== AGRN – Agrin, Equus caballus [A0A3Q2I311] ==

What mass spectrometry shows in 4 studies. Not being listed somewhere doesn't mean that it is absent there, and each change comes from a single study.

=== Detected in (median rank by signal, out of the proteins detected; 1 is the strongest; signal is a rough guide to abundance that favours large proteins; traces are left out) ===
superficial digital flexor tendon [#740 of 4600 (1 study)]
deep digital flexor tendon [#870 of 3900 (1 study)]
common digital extensor tendon [#940 of 3800 (1 study)]
articular cartilage [#1100 of 3000 (1 study)]
right atrium [#2200 of 3900 (2 studies, 1600 to 2900)]
left atrium [#2400 of 3800 (2 studies, 1700 to 3100)]
left ventricle [#2400 of 3600 (2 studies, 1700 to 3000)]
right ventricle [#3100 of 4600 (1 study)]